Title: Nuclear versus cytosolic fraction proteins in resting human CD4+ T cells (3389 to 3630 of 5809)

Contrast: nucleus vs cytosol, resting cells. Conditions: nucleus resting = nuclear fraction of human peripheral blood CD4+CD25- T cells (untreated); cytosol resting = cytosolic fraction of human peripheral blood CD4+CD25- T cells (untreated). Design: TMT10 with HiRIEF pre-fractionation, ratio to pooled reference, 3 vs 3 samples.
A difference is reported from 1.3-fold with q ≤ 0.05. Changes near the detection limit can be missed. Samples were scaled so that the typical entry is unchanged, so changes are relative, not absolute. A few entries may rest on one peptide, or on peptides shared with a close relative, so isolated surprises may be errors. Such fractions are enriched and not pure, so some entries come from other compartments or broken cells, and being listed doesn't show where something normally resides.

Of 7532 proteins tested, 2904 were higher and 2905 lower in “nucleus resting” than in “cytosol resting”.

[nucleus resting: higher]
API5 (Apoptosis inhibitor 5): 2.3x; SLC25A19 (Mitochondrial thiamine pyrophosphate carrier): 2.3x; ZNF689 (Zinc finger protein 689): 2.3x; NCLN (BOS complex subunit NCLN): 2.3x; MRPL50 (Large ribosomal subunit protein mL50): 2.3x; METTL9 (methyltransferase like 9): 2.3x; FAM73A (family with sequence similarity 73 member A): 2.3x; TECR (Very-long-chain enoyl-CoA reductase): 2.3x.
TMEM222 (transmembrane protein 222): 2.3x; RAB11FIP5 (Rab11 family-interacting protein 5): 2.3x; ATP5PF (ATP synthase peripheral stalk subunit F6, mitochondrial): 2.3x; TRBV15 (T cell receptor beta variable 15): 2.3x; CHCHD6 (MICOS complex subunit MIC25): 2.3x; DLG1 (Disks large homolog 1): 2.3x; GSE1 (Gse1 coiled-coil protein): 2.3x; ENSP00000490489.1: 2.3x.
TFB2M (Dimethyladenosine transferase 2, mitochondrial): 2.3x; SHMT2 (Serine hydroxymethyltransferase, mitochondrial): 2.3x; NUP43 (Nucleoporin Nup43): 2.3x; TGIF1 (TGFB induced factor homeobox 1): 2.3x; MRPL19 (Large ribosomal subunit protein bL19m): 2.3x; TRMT1L (tRNA (guanine(27)-N(2))-dimethyltransferase): 2.3x; NDUFB7 (NADH dehydrogenase [ubiquinone] 1 beta subcomplex subunit 7): 2.3x; SLC15A4 (Solute carrier family 15 member 4): 2.3x.
DPY30 (Protein dpy-30 homolog): 2.3x; LIPT2 (Octanoyl-[acyl-carrier-protein]:protein N-octanoyltransferase LIPT2, mitochondrial): 2.3x; SSBP1 (Single-stranded DNA-binding protein, mitochondrial): 2.3x; KIAA1324: 2.3x; NUP58 (Nucleoporin p58/p45): 2.3x; B4GALT7 (Beta-1,4-galactosyltransferase 7): 2.3x; CAMLG (Guided entry of tail-anchored proteins factor CAMLG): 2.3x; SLC7A5 (Large neutral amino acids transporter small subunit 1): 2.3x.
LMF2 (Lipase maturation factor 2): 2.3x; RAB6B (Ras-related protein Rab-6B): 2.3x; CLP1 (Polyribonucleotide 5'-hydroxyl-kinase Clp1): 2.3x; LYRM7 (Complex III assembly factor LYRM7): 2.3x; CHD8 (Chromodomain-helicase-DNA-binding protein 8): 2.3x; TNFRSF1B (Tumor necrosis factor receptor superfamily member 1B): 2.3x; ADCK1 (AarF domain-containing protein kinase 1): 2.3x; NUDT16L1 (nudix hydrolase 16 like 1): 2.3x.
STT3A (Dolichyl-diphosphooligosaccharide--protein glycosyltransferase subunit STT3A): 2.3x; UQCC1 (Ubiquinol-cytochrome c reductase complex assembly factor 1): 2.3x; CELF1 (CUGBP, Elav-like family member 1): 2.3x; LIN52 (lin-52 DREAM MuvB core complex component): 2.3x; UFL1 (E3 UFM1-protein ligase 1): 2.3x; ABHD12 (Lysophosphatidylserine lipase ABHD12): 2.3x; PARP16 (Protein mono-ADP-ribosyltransferase PARP16): 2.3x; MEX3C (mex-3 RNA binding family member C): 2.3x.
GSTK1 (Glutathione S-transferase kappa 1): 2.3x; SEC11C (SEC11 homolog C, signal peptidase complex subunit): 2.3x; CNNM3 (Metal transporter CNNM3): 2.3x; HLA-DQA1 (HLA class II histocompatibility antigen, DQ alpha 1 chain): 2.3x; SLC38A1 (Sodium-coupled neutral amino acid symporter 1): 2.3x; GYPC (Glycophorin-C): 2.3x; DDOST (dolichyl-diphosphooligosaccharide--protein glycosyltransferase non-catalytic subunit): 2.3x; IMMT (MICOS complex subunit MIC60): 2.3x.
PTPMT1 (Phosphatidylglycerophosphatase and protein-tyrosine phosphatase 1): 2.3x; PIP5K1A (Phosphatidylinositol 4-phosphate 5-kinase type-1 alpha): 2.2x; PARL (Presenilin-associated rhomboid-like protein, mitochondrial): 2.2x; GRSF1 (G-rich RNA sequence binding factor 1): 2.2x; MARS2 (Methionine--tRNA ligase, mitochondrial): 2.2x; ZFP90 (Zinc finger protein 90 homolog): 2.2x; PDK3 ([Pyruvate dehydrogenase (acetyl-transferring)] kinase isozyme 3, mitochondrial): 2.2x; RAB27B (Ras-related protein Rab-27B): 2.2x.
MRPS16 (Small ribosomal subunit protein bS16m): 2.2x; ORC4 (Origin recognition complex subunit 4): 2.2x; ACAD9 (Complex I assembly factor ACAD9, mitochondrial): 2.2x; CMAS (cytidine monophosphate N-acetylneuraminic acid synthetase): 2.2x; MIA2 (Melanoma inhibitory activity protein 2): 2.2x; ANAPC7 (Anaphase-promoting complex subunit 7): 2.2x; WDR76 (WD repeat domain 76): 2.2x; CPT2 (Carnitine O-palmitoyltransferase 2, mitochondrial): 2.2x.
C7orf50 (chromosome 7 open reading frame 50): 2.2x; N4BP2L1 (NEDD4-binding protein 2-like 1): 2.2x; AREL1 (apoptosis resistant E3 ubiquitin protein ligase 1): 2.2x; NDUFA4 (Cytochrome c oxidase subunit NDUFA4): 2.2x; MCCC2 (Methylcrotonoyl-CoA carboxylase beta chain, mitochondrial): 2.2x; EXOSC9 (Exosome complex component RRP45): 2.2x; ZNF451 (E3 SUMO-protein ligase ZNF451): 2.2x; ZNF350 (Zinc finger protein 350): 2.2x.
DIPK2A (Divergent protein kinase domain 2A): 2.2x; IL2RB (Interleukin-2 receptor subunit beta): 2.2x; GZMH (Granzyme H): 2.2x; DENND2D (DENN domain-containing protein 2D): 2.2x; TSPAN2 (tetraspanin 2): 2.2x; ACAA2 (3-ketoacyl-CoA thiolase, mitochondrial): 2.2x; SLC25A15 (Mitochondrial ornithine transporter 1): 2.2x; RSBN1 (round spermatid basic protein 1): 2.2x.
C1GALT1 (Glycoprotein-N-acetylgalactosamine 3-beta-galactosyltransferase 1): 2.2x; SLC25A1 (Tricarboxylate transport protein, mitochondrial): 2.2x; LETM1 (Mitochondrial proton/calcium exchanger protein): 2.2x; LNPK (Endoplasmic reticulum junction formation protein lunapark): 2.2x; ECE1 (endothelin converting enzyme 1): 2.2x; ERGIC3 (Endoplasmic reticulum-Golgi intermediate compartment protein 3): 2.2x; KDELR2 (ER lumen protein-retaining receptor 2): 2.2x; SYF2 (Pre-mRNA-splicing factor SYF2): 2.2x.
PNISR (Arginine/serine-rich protein PNISR): 2.2x; OCIAD2 (OCIA domain-containing protein 2): 2.2x; TIMM21 (Mitochondrial import inner membrane translocase subunit Tim21): 2.2x; DSP (Desmoplakin): 2.2x; ZMYND8 (MYND-type zinc finger-containing chromatin reader ZMYND8): 2.2x; DHX35 (Probable ATP-dependent RNA helicase DHX35): 2.2x; MUL1 (Mitochondrial ubiquitin ligase activator of NFKB 1): 2.2x; ZNF76 (zinc finger protein 76): 2.2x.
SSR4 (Translocon-associated protein subunit delta): 2.2x; TRAV19 (T cell receptor alpha variable 19): 2.2x; SUN2 (SUN domain-containing protein 2): 2.2x; KDSR (3-ketodihydrosphingosine reductase): 2.2x; ATP5F1C (ATP synthase F(1) complex subunit gamma, mitochondrial): 2.2x; MRPS35 (Small ribosomal subunit protein mS35): 2.2x; TRBV6-1 (T cell receptor beta variable 6-1): 2.2x; ZNF24 (Zinc finger protein 24): 2.2x.
PARP2 (poly(ADP-ribose) polymerase 2): 2.2x; CD9 (CD9 molecule): 2.2x; RPUSD4 (Pseudouridylate synthase RPUSD4, mitochondrial): 2.2x; COA7 (Cytochrome c oxidase assembly factor 7): 2.2x; RCC1L (RCC1-like G exchanging factor-like protein): 2.2x; SUCLG2 (Succinate--CoA ligase [GDP-forming] subunit beta, mitochondrial): 2.2x; BTLA (B- and T-lymphocyte attenuator): 2.2x; STEEP1 (STING ER exit protein): 2.2x.
FASTKD5 (FAST kinase domain-containing protein 5, mitochondrial): 2.2x.

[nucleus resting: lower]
TBC1D15 (TBC1 domain family member 15): 2.9x; PA2G4 (Proliferation-associated protein 2G4): 2.9x; HMGB1 (High mobility group protein B1): 2.9x; RAD23A (UV excision repair protein RAD23 homolog A): 2.9x; PDE7A (High affinity 3',5'-cyclic-AMP phosphodiesterase 7A): 2.9x; LIMK1 (LIM domain kinase 1): 2.9x; PPP1R13L (RelA-associated inhibitor): 2.9x; SNX8 (Sorting nexin-8): 2.9x; NUDCD1 (NudC domain-containing protein 1): 2.9x; CASTOR2 (Cytosolic arginine sensor for mTORC1 subunit 2): 2.9x; KIFAP3 (Kinesin-associated protein 3): 2.9x; RPL24 (ribosomal protein L24): 2.9x; NFX1 (nuclear transcription factor, X-box binding 1): 2.9x.
SCRN2 (Secernin-2): 2.9x; ARCN1 (Coatomer subunit delta): 2.9x; MSTO1 (Protein misato homolog 1): 2.8x; TRAPPC5 (Trafficking protein particle complex subunit 5): 2.8x; KLC2 (Kinesin light chain 2): 2.8x; MZT1 (Mitotic-spindle organizing protein 1): 2.8x; XPO6 (Exportin-6): 2.8x; AP1G2 (AP-1 complex subunit gamma-like 2): 2.8x; RPL23 (Large ribosomal subunit protein uL14): 2.8x; ENSP00000458866.1: 2.8x; FPGT (fucose-1-phosphate guanylyltransferase): 2.8x; DYNLT3 (Dynein light chain Tctex-type 3): 2.8x; NADK (NAD kinase): 2.8x.
AKAP13 (A-kinase anchor protein 13): 2.8x; XPO1 (Exportin-1): 2.8x; SGK3 (Serine/threonine-protein kinase Sgk3): 2.8x; UBE4B (Ubiquitin conjugation factor E4 B): 2.8x; IRF5 (Interferon regulatory factor 5): 2.8x; DPH5 (Diphthine methyl ester synthase): 2.8x; COASY (Bifunctional coenzyme A synthase): 2.8x; PAPSS1 (Bifunctional 3'-phosphoadenosine 5'-phosphosulfate synthase 1): 2.8x; USP19 (Ubiquitin carboxyl-terminal hydrolase 19): 2.8x; RPS4X (Small ribosomal subunit protein eS4, X isoform): 2.8x; UNC119 (Protein unc-119 homolog A): 2.8x; TCEAL2 (Transcription elongation factor A protein-like 2): 2.8x; LPIN1 (Phosphatidate phosphatase LPIN1): 2.8x.
DNASE2 (Deoxyribonuclease-2-alpha): 2.8x; TBC1D1 (TBC1 domain family member 1): 2.8x; HS1BP3 (HCLS1-binding protein 3): 2.8x; DENND1C (DENN domain-containing protein 1C): 2.8x; STAP1 (Signal-transducing adaptor protein 1): 2.8x; PSMC5 (26S proteasome regulatory subunit 8): 2.8x; TBC1D25 (TBC1 domain family member 25): 2.8x; CCDC92 (Coiled-coil domain-containing protein 92): 2.8x; GBP7 (Guanylate-binding protein 7): 2.8x; ASB1 (ankyrin repeat and SOCS box containing 1): 2.8x; QDPR (Dihydropteridine reductase): 2.8x; MCMBP (Mini-chromosome maintenance complex-binding protein): 2.8x; PSMA4 (Proteasome subunit alpha type-4): 2.8x.
RABEP2 (Rab GTPase-binding effector protein 2): 2.8x; ATG3 (Ubiquitin-like-conjugating enzyme ATG3): 2.8x; EIF4E (Eukaryotic translation initiation factor 4E): 2.8x; PSMC1 (26S proteasome regulatory subunit 4): 2.8x; RASSF3 (Ras association domain family member 3): 2.8x; VIPAS39 (Spermatogenesis-defective protein 39 homolog): 2.8x; MAT2A (S-adenosylmethionine synthase isoform type-2): 2.8x; UBE2H (Ubiquitin-conjugating enzyme E2 H): 2.8x; PAFAH1B3 (Platelet-activating factor acetylhydrolase IB subunit alpha1): 2.8x; FHL3 (Four and a half LIM domains protein 3): 2.8x; HEXD (Hexosaminidase D): 2.8x; TRIM23 (E3 ubiquitin-protein ligase TRIM23): 2.8x; GUSB (Beta-glucuronidase): 2.8x.
PLA2G15 (Lysosomal phospholipase A and acyltransferase): 2.8x; UPF1 (Regulator of nonsense transcripts 1): 2.8x; URI1 (Unconventional prefoldin RPB5 interactor 1): 2.8x; FUCA1 (Tissue alpha-L-fucosidase): 2.8x; HGH1 (Protein HGH1 homolog): 2.8x; SIAE (Sialate O-acetylesterase): 2.8x; CASS4 (Cas scaffolding protein family member 4): 2.8x; RIC8A (Chaperone Ric-8A): 2.8x; AP1M1 (AP-1 complex subunit mu-1): 2.8x; UBAP2 (ubiquitin associated protein 2): 2.8x; C2CD5 (C2 domain-containing protein 5): 2.8x; DCTN4 (Dynactin subunit 4): 2.8x; EXOC5 (Exocyst complex component 5): 2.8x.
RPS27A (Ubiquitin-ribosomal protein eS31 fusion protein): 2.8x; CYFIP2 (Cytoplasmic FMR1-interacting protein 2): 2.8x; RPS18 (Small ribosomal subunit protein uS13): 2.8x; SLC7A6OS (Probable RNA polymerase II nuclear localization protein SLC7A6OS): 2.8x; ZNRF2 (E3 ubiquitin-protein ligase ZNRF2): 2.8x; RPS14 (Small ribosomal subunit protein uS11): 2.8x; UBR3 (E3 ubiquitin-protein ligase UBR3): 2.8x; ANKRD13D (Ankyrin repeat domain-containing protein 13D): 2.8x; MVB12B (Multivesicular body subunit 12B): 2.8x; PSME4 (Proteasome activator complex subunit 4): 2.8x; PPM1G (Protein phosphatase 1G): 2.8x; RPL27A (Large ribosomal subunit protein uL15): 2.8x; RPLP2 (Large ribosomal subunit protein P2): 2.8x.
SH3BGRL2 (SH3 domain-binding glutamic acid-rich-like protein 2): 2.8x; UBQLN4 (Ubiquilin-4): 2.8x; MTMR9 (Myotubularin-related protein 9): 2.8x; GOPC (Golgi-associated PDZ and coiled-coil motif-containing protein): 2.8x; PSMC2 (26S proteasome regulatory subunit 7): 2.8x; SEC16A (Protein transport protein Sec16A): 2.8x; WDR47 (WD repeat-containing protein 47): 2.8x; HEATR6 (HEAT repeat-containing protein 6): 2.8x; MON1B (Vacuolar fusion protein MON1 homolog B): 2.8x; XPO5 (Exportin-5): 2.8x; AP3S2 (AP-3 complex subunit sigma-2): 2.8x; ACTG1 (actin gamma 1): 2.8x; CLIC3 (Chloride intracellular channel protein 3): 2.8x.
BECN1 (Beclin-1): 2.8x; ZNFX1 (NFX1-type zinc finger-containing protein 1): 2.7x; VPS28 (Vacuolar protein sorting-associated protein 28 homolog): 2.7x; MAN2C1 (Alpha-mannosidase 2C1): 2.7x; OSBPL9 (Oxysterol-binding protein-related protein 9): 2.7x; PRKAR1A (cAMP-dependent protein kinase type I-alpha regulatory subunit): 2.7x; NCOA7 (Nuclear receptor coactivator 7): 2.7x; CAPZA2 (F-actin-capping protein subunit alpha-2): 2.7x; DHX57 (Putative ATP-dependent RNA helicase DHX57): 2.7x; TSN (translin): 2.7x; COPS7A (COP9 signalosome complex subunit 7a): 2.7x; FLCN (Folliculin): 2.7x; RELA (RELA proto-oncogene, NF-kB subunit): 2.7x.
HDLBP (Vigilin): 2.7x; GNB1L (Guanine nucleotide-binding protein subunit beta-like protein 1): 2.7x; RPSA (Small ribosomal subunit protein uS2): 2.7x; KHK (Ketohexokinase): 2.7x.